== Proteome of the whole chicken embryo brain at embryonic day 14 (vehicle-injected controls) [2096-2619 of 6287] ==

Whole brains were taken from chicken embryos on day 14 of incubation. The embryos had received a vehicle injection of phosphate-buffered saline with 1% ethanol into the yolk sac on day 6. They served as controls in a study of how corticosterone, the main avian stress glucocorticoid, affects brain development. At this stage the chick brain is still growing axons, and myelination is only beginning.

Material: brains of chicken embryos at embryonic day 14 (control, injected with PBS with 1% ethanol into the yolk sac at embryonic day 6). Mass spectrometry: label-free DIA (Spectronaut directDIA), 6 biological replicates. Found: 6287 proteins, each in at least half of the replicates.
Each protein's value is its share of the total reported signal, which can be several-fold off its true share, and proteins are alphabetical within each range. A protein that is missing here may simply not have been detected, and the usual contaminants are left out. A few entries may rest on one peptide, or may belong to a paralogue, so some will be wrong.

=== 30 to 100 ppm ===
LBH domain-containing protein (A0A1D5PH09); Uncharacterized protein (A0A8V0X685); Acyl-CoA dehydrogenase/oxidase C-terminal domain-containing protein (A0A8V0X846); Uncharacterized protein (A0A8V0X8E4); Cadherin domain-containing protein (A0A8V0Y8G2); Transmembrane protein 35A (A0A8V0YI43); PDZ domain-containing protein (A0A8V0YLU4); Protein FAM136A (A0A8V0Z7A5); N-alpha-acetyltransferase 50, NatE catalytic subunit (A0A8V0ZNR4); PYM homolog 1, exon junction complex associated factor (A0A8V0ZU89); ATP binding cassette subfamily B member 8 (ABCB8); ATP binding cassette subfamily F member 2 (ABCF2); Lysophosphatidylserine lipase ABHD12 (ABHD12); Acyl-CoA dehydrogenase family member 8 (ACAD8); Acyl-CoA thioesterase 13 (ACOT13); Acyl-CoA thioesterase 9 (ACOT9); Acyl-coenzyme A oxidase (ACOX1); Acid phosphatase 2, lysosomal (ACP2); Acylphosphatase-1 (ACYP1).
Acylphosphatase-2 (ACYP2); Acireductone dioxygenase (ADI1); ADP dependent glucokinase (ADPGK); Adenylosuccinate lyase (ADSL); ArfGAP with FG repeats 1 (AGFG1); Glycogen debranching enzyme (AGL); Cytosolic carboxypeptidase 1 (AGTPBP1); Adenosylhomocysteinase like 1 (AHCYL1); Axin interactor, dorsalization associated (AIDA); A-kinase anchoring protein 1 (AKAP1); 10-formyltetrahydrofolate dehydrogenase (ALDH1L2); APC membrane recruitment protein 2 (AMER2); Ankyrin repeat and MYND domain containing 2 (ANKMY2); Annexin (ANXA7); Amyloid beta precursor protein binding family A member 1 (APBA1); Apolipoprotein C-III (APOC3); Adaptor protein, phosphotyrosine interacting with PH domain and leucine zipper 2 (APPL2); ADP-ribosylation factor 6 (ARF6); ADP ribosylation factor guanine nucleotide exchange factor 2 (ARFGEF2).
ADP ribosylation factor interacting protein 2 (ARFIP2); Rho GTPase activating protein 32 (ARHGAP33); Rho/Rac guanine nucleotide exchange factor 2 (ARHGEF2); ADP ribosylation factor like GTPase 1 (ARL1); Actin related protein 2/3 complex subunit 1B (ARPC1B); Argininosuccinate lyase (ASL2); ASPSCR1, UBX domain containing tether for SLC2A4 (ASPSCR1); Astrotactin 1 (ASTN1); Cysteine protease ATG4B (ATG4B); ATPase inhibitor, mitochondrial (ATPIF1); BRISC and BRCA1 A complex member 1 (BABAM1); BRISC and BRCA1-A complex member 2 (BABAM2); Bromodomain adjacent to zinc finger domain 2A (BAZ2A); BCAS3 microtubule associated cell migration factor (BCAS3); MHC B-G antigen (BG8); 6.8 kDa mitochondrial proteolipid (C14orf2); Complement C1r (C1R); C2orf69 homolog (C2orf69); Calcyclin-binding protein (CACYBP).
Caldesmon 1 (CALD1); Calcium/calmodulin dependent protein kinase ID (CAMK1D); Protein kinase domain-containing protein (CAMK4L); Calmodulin regulated spectrin associated protein 1 (CAMSAP1); Calmodulin regulated spectrin associated protein family member 2 (CAMSAP2); Coiled-coil domain containing 124 (CCDC124); Coiled-coil domain containing 6 (CCDC6); Leukocyte surface antigen CD47 (CD47); CD63 molecule (CD63); CD99 molecule like 2 (CD99L2); Cadherin-11 (CDH11); Cadherin 8 (CDH8); CDK5 regulatory subunit associated protein 3 (CDK5RAP3); Choline/ethanolaminephosphotransferase 1 (CEPT1); Cilia- and flagella-associated protein 20 (CFAP20); CGG triplet repeat binding protein 1 (CGGBP1); DNA helicase (CHD2); DNA helicase (CHD4); Calcium homeostasis endoplasmic reticulum protein (CHERP).
CHM, Rab escort protein 1 (CHM); Charged multivesicular body protein 1b (CHMP1B); Charged multivesicular body protein 2A (CHMP2A); Inhibitor of nuclear factor kappa-B kinase subunit alpha (CHUK); Citron Rho-interacting kinase (CIT); CAP-Gly domain-containing linker protein 1 (CLIP1); Caseinolytic mitochondrial matrix peptidase chaperone subunit (CLPX); Calsyntenin 1 (CLSTN1); Clusterin (CLU); Calponin (CNN2); CCR4-NOT transcription complex subunit 2 (CNOT2); CCR4-NOT transcription complex subunit 9 (CNOT9); Ciliary neurotrophic factor receptor subunit alpha (CNTFR); Contactin associated protein 2 (CNTNAP2); Contactin-associated protein-like 5 (CNTNAP5); Conserved oligomeric Golgi complex subunit 6 (COG6); COP9 signalosome subunit 2 (COPS2); Carboxypeptidase D (CPD); Copine 1 (CPNE1).
Beta B2-crystallin long isoform (CRYBB2); Crystallin zeta like 1 (CRYZL1); Casein kinase 1 delta (CSNK1D); Cysteine and glycine-rich protein 2 (CSRP2); Cleavage stimulation factor subunit 3 (CSTF3); Catenin alpha 1 (CTNNA1); CTP synthase (CTPS1); Cathepsin A (CTSA); Cullin 3 (CUL3); Cullin 4B (CUL4B); Cullin 5 (CUL5); Copper homeostasis protein cutC homolog (CUTC); Cytoglobin (CYGB); CYFIP-related Rac1 interactor A (CYRIA); Cysteine-rich and transmembrane domain-containing protein 1 (CYSTM1); Dihydrolipoamide acetyltransferase component of pyruvate dehydrogenase complex (DBT); DDB1 and CUL4 associated factor 7 (DCAF7); Dynactin subunit 6 (DCTN6); Deoxyguanosine kinase (DGUOK).
ATP-dependent RNA helicase DHX29 (DHX29); RNA helicase (DHX36); Dematin actin binding protein (DMTN); DnaJ heat shock protein family (Hsp40) member B4 (DNAJB4); DnaJ heat shock protein family (Hsp40) member C11 (DNAJC11); DnaJ homolog subfamily C member 2 (DNAJC2); DnaJ heat shock protein family (Hsp40) member C7 (DNAJC7); DnaJ heat shock protein family (Hsp40) member C8 (DNAJC8); Dedicator of cytokinesis 3 (DOCK3); Dedicator of cytokinesis 4 (DOCK4); Dpy-30, histone methyltransferase complex regulatory subunit (DPY30); Developmentally regulated GTP binding protein 1 (DRG1); Dystrobrevin alpha (DTNA); Dynein light chain Tctex-type 3 (DYNLT3); Enoyl-CoA hydratase 1 (ECH1); Enhancer of mRNA-decapping protein 3 (EDC3); Enhancer of mRNA-decapping protein 4 (EDC4); Eukaryotic elongation factor, selenocysteine-tRNA specific (EEFSEC); Elongation factor like GTPase 1 (EFL1).
Ephrin B1 (EFNB1); EH domain binding protein 1 (EHBP1); Translation initiation factor eIF-2B subunit alpha (EIF2B1); eIF-2B GDP-GTP exchange factor subunit epsilon (EIF2B5); Endosome-lysosome associated apoptosis and autophagy regulator family member 2 (ELAPOR2); ELMO domain containing 2 (ELMOD2); ER membrane protein complex subunit 6 (EMC6); Ectonucleoside triphosphate diphosphohydrolase 2 (ENTPD2); Erythrocyte membrane protein band 4.1 like 2 (EPB41L2); Epoxide hydrolase 2 (EPHX2); Ergosterol biosynthesis 28 homolog (ERG28); Endoplasmic reticulum-Golgi intermediate compartment protein (ERGIC3); Endoplasmic reticulum oxidoreductase 1 beta (ERO1B); Enah/Vasp-like (EVL); Exocyst complex component 2 (EXOC2); Exocyst complex component 8 (EXOC8); Exo/endonuclease G (EXOG); Amidase domain-containing protein (FAAHL); Fumarylacetoacetate hydrolase domain containing 1 (FAHD1).
Fumarylacetoacetate hydrolase domain containing 2A (FAHD2A); Family with sequence similarity 103 member A1 (FAM103A1); Family with sequence similarity 120B (FAM120B); Reticulophagy regulator 2 (FAM134A); Family with sequence similarity 162 member A (FAM162A); Family with sequence similarity 98 member A (FAM98A); Family with sequence similarity 98 member B (FAM98B); F-box protein 3 (FBXO3); Fetuin B (FETUB); FYVE, RhoGEF and PH domain containing 3 (FGD3); peptidylprolyl isomerase (FKBP12.6); peptidylprolyl isomerase (FKBP51); peptidylprolyl isomerase (FKBP8); peptidylprolyl isomerase (FKBP9); Flotillin (FLOT2); FERM domain containing 4A (FRMD4A); Tyrosine-protein kinase (FYN); Cyclin G associated kinase (GAK); Galactokinase 1 (GALK1).
GTPase activating protein and VPS9 domains 1 (GAPVD1); Glutamate--cysteine ligase (GCLC); Glycine cleavage system H protein, mitochondrial (GCSH); GIPC PDZ domain containing family member 1 (GIPC1); Glutaredoxin 5 (GLRX5); G protein subunit alpha L (GNAL); G protein subunit beta 5 (GNB5); Dihydroxyacetone phosphate acyltransferase (GNPAT); N-acetylglucosamine-6-sulfatase (GNS); G protein-coupled receptor 158 (GPR158); Glyoxylate and hydroxypyruvate reductase (GRHPR); Glutamate receptor (GRIN1); Glutamate receptor interacting protein 1 (GRIP1); GrpE protein homolog (GRPEL1); glutathione transferase (GSTA4); Ral transcription factor IIA subunit 1 (GTF2A1); Transcription initiation factor IIA subunit 2 (GTF2A2); guanylate cyclase (GUCY1A3); Glucuronidase beta (GUSB).
Glycogenin 1 (GYG1); Histone H2A (H2AFX); Very-long-chain (3R)-3-hydroxyacyl-CoA dehydratase (HACD3); Histone deacetylase 4 (HDAC4); Haloacid dehalogenase like hydrolase domain containing 2 (HDHD2); Beta-hexosaminidase (HEXA); 3-hydroxyisobutyrate dehydrogenase (HIBADH); hydroxymethylbilane synthase (HMBS); Heme oxygenase (HMOX2); Heterogeneous nuclear ribonucleoprotein U like 1 (HNRNPUL1); Hook microtubule tethering protein 3 (HOOK3); Hydroxysteroid 17-beta dehydrogenase 7 (HSD17B7); Heparan sulfate proteoglycan 2 (HSPG2); NAD(P)-binding domain-containing protein (HTATIP2); isopentenyl-diphosphate Delta-isomerase (IDI2); IK cytokine (IK); phosphatidylinositol-3,4-bisphosphate 4-phosphatase (INPP4B); Integrin alpha-6 (ITGA6); Integrin alpha-V (ITGAV).
Inter-alpha-trypsin inhibitor heavy chain 2 (ITIH2); Junction mediating and regulatory protein, p53 cofactor (JMY); Junction plakoglobin (JUP); non-specific serine/threonine protein kinase (KALRN); BTB domain-containing protein (KCTD12B); Importin subunit alpha (KPNA4); IF rod domain-containing protein (KRT8); Lysosomal associated membrane protein 2 (LAMP2); Ragulator complex protein LAMTOR1 (LAMTOR1); Ragulator complex protein LAMTOR5 (LAMTOR5); Legumain (LGMN); LIM domain and actin binding 1 (LIMA1); Lectin, mannose binding 2 like (LMAN2L); Lamin-A (LMNA); HECT domain-containing protein (LOC100859273); N-terminal amino-acid N(alpha)-acetyltransferase NatA (LOC107049486); Peroxisomal biogenesis factor 19 (LOC107049500); CWF21 domain-containing protein (LOC107050620); AP complex subunit sigma (LOC107050649).
Chromodomain helicase DNA binding protein 3 (LOC107050721); Glyceraldehyde-3-phosphate dehydrogenase (LOC107051217); Autophagy-related protein 9 (LOC107055991); DNA-directed RNA polymerase (LOC107056305); Large ribosomal subunit protein bL9m (LOC121107538); Uncharacterized protein (LOC416055); K Homology domain-containing protein (LOC420965); RAN binding protein 2 (LOC776067); Lon protease homolog, mitochondrial (LONP1); Leucine rich repeats and calponin homology domain containing 2 (LRCH2); Leucine rich repeat containing 57 (LRRC57); LRR binding FLII interacting protein 2 (LRRFIP2); LUC7 like 3 pre-mRNA splicing factor (LUC7L3); Leucine zipper transcription factor-like protein 1 (LZTFL1); RING-type E3 ubiquitin transferase (MAEA); Mitogen-activated protein kinase kinase 2 (MAP2K2); Muscleblind like splicing regulator 3 (MBNL3); methylcrotonoyl-CoA carboxylase (MCCC2); DNA replication licensing factor MCM4 (MCM4).
Mapk-regulated corepressor-interacting protein 1 (MCRIP1); Midasin (MDN1); Malic enzyme (ME3); Methionine aminopeptidase 2 (METAP2); Mitofusin 2 (MFN2); Major facilitator superfamily domain containing 6 (MFSD6); Mitochondrial calcium uptake family member 3 (MICU3); Myosin phosphatase Rho interacting protein (MPRIP); Large ribosomal subunit protein uL10m (MRPL10); Mitochondrial ribosomal protein L13 (MRPL13); Mitochondrial ribosomal protein L45 (MRPL45); Mitochondrial ribosomal protein S23 (MRPS23); Mitochondrial ribosomal protein S27 (MRPS27); Mitochondrial ribosomal protein S34 (MRPS34); Mitochondrial ribosomal protein S9 (MRPS9); Musashi RNA binding protein 1 (MSI1); ATP synthase F(0) complex subunit a (MT-ATP6); Mitochondrial carrier 1 (MTCH1); Phosphatidylinositol-3,5-bisphosphate 3-phosphatase MTMR8 (MTMR8).
MYC binding protein (MYCBP); N-alpha-acetyltransferase 16, NatA auxiliary subunit (NAA16); Sm domain-containing protein (NAA38); Alpha-galactosidase (NAGA); Neuron navigator 2 (NAV2); Nuclear cap-binding protein subunit 1 (NCBP1); NADH-ubiquinone oxidoreductase chain 2 (ND2); NADH-ubiquinone oxidoreductase chain 5 (ND5); Nuclear distribution protein nudE-like 1 (NDEL1); Nebulette (NEBL); Protein NEL (NEL); Negative elongation factor complex member C/D (NELFCD); Nestin (NES); Neurofibromin 1 (NF1); Nuclear transcription factor Y subunit beta (NFYB); Ribonucloprotein (NHP2); Nipsnap homolog 1 (NIPSNAP1); Neuroligin 3 (NLGN3); Glycylpeptide N-tetradecanoyltransferase (NMT2).
Nucleolar and coiled-body phosphoprotein 1 (NOLC1); NOP58 ribonucleoprotein (NOP58); Nitric oxide synthase (NOS1); GTPase NRas (NRAS); Nuclear receptor binding protein 1 (NRBP1); Neuropilin-1 (NRP1); Neurexin-3 (NRXN3); NAD(P) dependent steroid dehydrogenase-like (NSDHL); Cytosolic purine 5'-nucleotidase (NT5C2); Nucleoside-triphosphatase, cancer-related (NTPCR); Neurotensin/neuromedin N (NTS); Nucleotide binding protein 1 (NUBP1); NudC domain-containing protein 1 (NUDCD1); NudC domain containing 2 (NUDCD2); Bis(5'-nucleosyl)-tetraphosphatase [asymmetrical] (NUDT2); diphosphoinositol-polyphosphate diphosphatase (NUDT4); Nuclear pore complex protein (NUP107); Nucleoporin 153 (NUP153); Nucleoporin 62 (NUP62).
Nuclear pore complex protein Nup98-Nup96 (NUP98); O-acyl-ADP-ribose deacylase 1 (OARD1); Protein odr-4 homolog (ODR4); Mimecan (OGN); Optineurin (OPTN); Apolipoprotein M (ORM1); Oxysterol-binding protein (OSBPL1A); Oxysterol-binding protein (OSBPL2); Organic solute carrier partner 1 (OSCP1); Oligosaccharyltransferase complex subunit OSTC (OSTC); Membrane insertase YidC/Oxa/ALB C-terminal domain-containing protein (OXA1L); Prolyl 4-hydroxylase subunit alpha-1 (P4HA1); PABPN1 like, cytoplasmic (PABPN1L); Protein kinase C and casein kinase substrate in neurons protein 2 (PACSIN2); non-specific serine/threonine protein kinase (PAK1); Polysaccharide biosynthesis domain-containing protein (PBDC1); Propionyl-CoA carboxylase subunit beta (PCCB); Protocadherin 1 (PCDH1); Protocadherin 7 (PCDH7).
Protocadherin alpha 7 (PCDHAC2); Protocadherin gamma subfamily C, 3 (PCDHGC5); Programmed cell death protein 2-like (PDCD2L); Programmed cell death 6 (PDCD6); Dihydrolipoamide acetyltransferase component of pyruvate dehydrogenase complex (PDHX); PGAM family member 5, mitochondrial serine/threonine protein phosphatase (PGAM5); GPI inositol-deacylase (PGAP1); 14 kDa phosphohistidine phosphatase (PHPT1); PRKCA-binding protein (PICK1); phosphatidylinositol-4,5-bisphosphate 3-kinase (PIK3CA); Phosphatidylinositol 3-kinase regulatory subunit alpha (PIK3R1); PIT54 protein (PIT54); Pyruvate kinase PKM (PKM); Pleckstrin homology domain containing A5 (PLEKHA5); Prealbumin-like fold domain-containing protein (PM5); GDP-fucose protein O-fucosyltransferase 1 (POFUT1); DNA-directed RNA polymerases I, II, and III subunit RPABC3 (POLR2H); DNA-directed RNA polymerases I, II, and III subunit RPABC5 (POLR2L); Paraoxonase (PON1).
inorganic diphosphatase (PPA2); Peptidylprolyl isomerase G (PPIG); Protein phosphatase, Mg2+/Mn2+ dependent 1A (PPM1A); Protein phosphatase, Mg2+/Mn2+ dependent 1E (PPM1E); Protein phosphatase, Mg2+/Mn2+ dependent 1H (PPM1H); Protein phosphatase 1 regulatory subunit (PPP1R12A); Protein phosphatase 1 regulatory inhibitor subunit 14C (PPP1R14C); Protein phosphatase 1 regulatory inhibitor subunit 1B (PPP1R1B); Protein phosphatase 1 regulatory subunit 21 (PPP1R21); Serine/threonine-protein phosphatase 2A 55 kDa regulatory subunit B delta isoform (PPP2R2D); Serine/threonine protein phosphatase 2A regulatory subunit (PPP2R5D); Serine/threonine-protein phosphatase 6 regulatory subunit 3 (PPP6R3); Prolactin regulatory element binding (PREB); Acetyl-CoA carboxylase kinase (PRKAA1); 5'-AMP-activated protein kinase catalytic subunit alpha-2 (PRKAA2); Prominin 1 (PROM1); Pre-mRNA-splicing factor 38B (PRPF38A); Pre-mRNA processing factor 4 (PRPF4); Serine protease 56 (PRSS56).
Prune exopolyphosphatase 1 (PRUNE1); Pleckstrin and Sec7 domain containing (PSD); Lens epithelium-derived growth factor (PSIP1); Proteasome assembly chaperone 1 (PSMG1); Polypyrimidine tract-binding protein 1 (PTBP1); Phosphatidylinositol 3,4,5-trisphosphate 3-phosphatase and dual-specificity protein phosphatase PTEN (PTEN); non-specific protein-tyrosine kinase (PTK2); Protein tyrosine kinase 7 (inactive) (PTK7); Pleiotrophin (PTN); Protein tyrosine phosphatase 4A2 (PTP4A2); Protein tyrosine phosphatase non-receptor type 23 (PTPN23); protein-tyrosine-phosphatase (PTPRF); Pseudouridine 5'-phosphatase (PUDP); Pumilio RNA binding family member 2 (PUM2); RAB22A, member RAS onco family (RAB22A); Ras-related protein Rab-33B (RAB33B); RAB39B, member RAS oncogene family (RAB39B); Rab3 GTPase-activating protein catalytic subunit (RAB3GAP1); RAB3 GTPase activating non-catalytic protein subunit 2 (RAB3GAP2).
Rab9 effector protein with kelch motifs (RABEPK); RAB GTPase activating protein 1 like (RABGAP1L); RAB guanine nucleotide exchange factor 1 (RABGEF1); Geranylgeranyl transferase type-2 subunit beta (RABGGTB); RAD21 cohesin complex component (RAD21); Ras-specific guanine nucleotide-releasing factor RalGPS1 (RALGPS1); Vacuolar protein-sorting-associated protein 25 (RAMP2); Ran GTPase activating protein 1 (RANGAP1); Ras association (RalGDS/AF-6) and pleckstrin homology domains 1 (RAPH1); Splicing factor 45 (RBM17); RNA binding motif protein 25 (RBM25); RNA binding motif single stranded interacting protein 2 (RBMS2); Rabenosyn, RAB effector (RBSN); Reticulocalbin 1 (RCN1); Receptor expression-enhancing protein (REEP1); RALBP1 associated Eps domain containing 1 (REPS1); Regulator of G-protein signaling 17 (RGS17); Regulating synaptic membrane exocytosis 1 (RIMS1); Regulator of microtubule dynamics 1 (RMDN1).
Ring finger protein 126 (RNF126); mRNA (guanine-N(7))-methyltransferase (RNMT); Roundabout guidance receptor 1 (ROBO1); ribose-5-phosphate isomerase (RPIA); Ribosomal protein S6 kinase (RPS6KA3); Ribosomal protein S6 kinase alpha-5 (RPS6KA5); Ras-related GTP-binding protein (RRAGA); Ras-related GTP-binding protein (RRAGC); Related RAS viral (r-ras) onco homolog (RRAS); Ribosome binding protein 1 (RRBP1); Protein S100-A11 (S100A11); Serum amyloid A like 1 (SAAL1); Sec1 family domain containing 1 (SCFD1); SCY1 like pseudokinase 2 (SCYL2); Syndecan binding protein (SDCBP); Succinate dehydrogenase cytochrome b560 subunit, mitochondrial (SDHC); signal peptidase I (SEC11A); SEC24 homolog B, COPII coat complex component (SEC24B); SEC61 translocon subunit alpha 1 (SEC61A1).
Serine incorporator 5 (SERINC5); Ovalbumin-related protein Y (SERPINB14B); Serpin family C member 1 (SERPINC1); Serpin family D member 1 (SERPIND1); Serpin family E member 2 (SERPINE2); Neuroserpin (SERPINI1); Seizure related 6 homolog (SEZ6); Seizure related 6 homolog like (SEZ6L); Splicing factor 3a subunit 2 (SF3A2); Splicing factor 3B subunit 5 (SF3B5); SH3-containing GRB2-like protein 3-interacting protein 1 (SGIP1); Sphingosine-1-phosphate lyase 1 (SGPL1); N-sulfoglucosamine sulfohydrolase (SGSH); NAD-dependent protein deacylase sirtuin-5, mitochondrial (SIRT5); Superkiller complex protein 8 (SKIC8); Monocarboxylate transporter 4 (SLC16A3); Solute carrier family 25 member 20 (SLC25A20); Anion exchange protein (SLC4A1); Anion exchange protein (SLC4A10).
Anion exchange protein (SLC4A4); Transporter (SLC6A17); Sodium/hydrogen exchanger (SLC9A6); SAFB like transcription modulator (SLTM); SWI/SNF related, matrix associated, actin dependent regulator of chromatin, subfamily a, member 2 (SMARCA2); SWI/SNF related, matrix associated, actin dependent regulator of chromatin, subfamily a, member 5 (SMARCA5); SWI/SNF-related matrix-associated actin-dependent regulator of chromatin subfamily B member 1 (SMARCB1); Structural maintenance of chromosomes protein (SMC3); Small integral membrane protein 20 (SMIM20); Survival of motor neuron (SMN); Spermine synthase (SMS); Synaptosome associated protein 29 (SNAP29); Small nuclear ribonucleoprotein polypeptide B2 (SNRPB2); SNW domain-containing protein 1 (SNW1); Sorting nexin-1 (SNX1); Sorting nexin family member 30 (SNX30); Sorting nexin 4 (SNX4); Sorbitol dehydrogenase (SORD); Sortilin 1 (SORT1).
SPARC (SPARC); Spindlin-Z (SPINZ); SPARC (osteonectin), cwcv and kazal like domains proteoglycan 1 (SPOCK1); Splicing regulatory glutamic acid and lysine rich protein 1 (SREK1); Signal recognition particle 54 kDa protein (SRP54); Serine/arginine-rich splicing factor 5a (SRSF5A); Single stranded DNA binding protein 1 (SSBP1); Single-stranded DNA-binding protein 3 (SSBP3); Serine/threonine protein kinase 26 (STK26); Striatin (STRN); dolichyl-diphosphooligosaccharide--protein glycotransferase (STT3A); Syntaxin 16 (STX16); Syntaxin-6 (STX6); SURP and G-patch domain containing 2 (SUGP2); Sulfotransferase (SULT4A1); Transcription elongation factor SPT5 (SUPT5H); RAS protein activator like 2 (SYNGAP1); Transforming acidic coiled-coil containing protein 2 (TACC2); TBC1 domain family member 10A (TBC1D10A).
TBC1 domain family member 24 (TBC1D24); TBC1 domain family member 4 (TBC1D4); TBC domain-containing protein kinase-like protein (TBCK); Transforming growth factor beta regulator 4 (TBRG4); Tyrosyl-DNA phosphodiesterase 1 (TDP1); Protein TENP (TENP); Testin (TES); Transcription factor A, mitochondrial (TFAM); Transcription factor CP2 (TFCP2); THO complex subunit 2 (THOC2); Thymocyte nuclear protein 1 (THYN1); TIP41-like protein (TIPRL); Triokinase/FMN cyclase (TKFC); Calcium load-activated calcium channel (TMCO1); Transmembrane protein 11, mitochondrial (TMEM11); Mechanosensitive cation channel TMEM63B (TMEM63B); Tripeptidyl-peptidase 1 (TPP1); Trafficking protein particle complex subunit 9 (TRAPPC9); Tripartite motif containing 67 (TRIM67).
Tripartite motif containing 7.2 (TRIM7.2); TRMT1-like protein (TRMT1L); TSC complex subunit 2 (TSC2); Titin (TTN); Protein tweety homolog (TTYH3); thioredoxin-disulfide reductase (TXNRD1); U2 snRNP associated SURP domain containing (U2SURP); Ubiquitin like modifier activating enzyme 6 (UBA6); Ubiquitin conjugating enzyme E2 E3 (UBE2E3); UBC core domain-containing protein (UBE2R2L); Ubiquitin like 5 (UBL5); Ubiquitin-like domain-containing CTD phosphatase 1 (UBLCP1); Upstream binding transcription factor (UBTF); UDP-glucose 6-dehydrogenase (UGDH); Ubiquitin carboxyl-terminal hydrolase 47 (USP47); vitamin-K-epoxide reductase (warfarin-sensitive) (VKORC1L1); Vacuolar protein sorting-associated protein 18 homolog (VPS18); Vacuolar protein sorting-associated protein 51 homolog (VPS51); Vesicle transport through interaction with t-SNAREs 1A (VTI1A).
Wiskott-Aldrich syndrome protein family member (WASF3L); WW domain-binding protein 11 (WBP11); WD repeat-containing protein 82 (WDR82); WAS/WASL interacting protein family member 2 (WIPF2); non-specific serine/threonine protein kinase (WNK1); YLP motif containing 1 (YLPM1); Ubiquitin thioesterase OTU1 (YOD1); Zinc binding alcohol dehydrogenase domain containing 2 (ZADH2); Zinc finger CCCH-type containing 7B (ZC3H7B); DZF domain-containing protein (ZFR2); Zinc finger protein 706 (ZNF706).